# Rattus norvegicus Paqr8, Progestin and adipoQ receptor family member 8 [Q6AY03]

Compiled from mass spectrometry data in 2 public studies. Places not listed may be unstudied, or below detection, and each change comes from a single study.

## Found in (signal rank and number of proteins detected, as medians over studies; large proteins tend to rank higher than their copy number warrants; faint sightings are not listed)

• trigeminal ganglion — rank 2800 of 4800 (1 study)

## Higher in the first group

• membrane-enriched fraction of rat L6 myoblast cell line differentiated into myotubes; 1 day of differentiation vs undifferentiated myoblasts: 1.5× (n=3)

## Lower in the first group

• membrane-enriched fraction of rat L6 myoblast cell line differentiated into myotubes; 7-day myotubes vs undifferentiated myoblasts: 1.3× (n=3)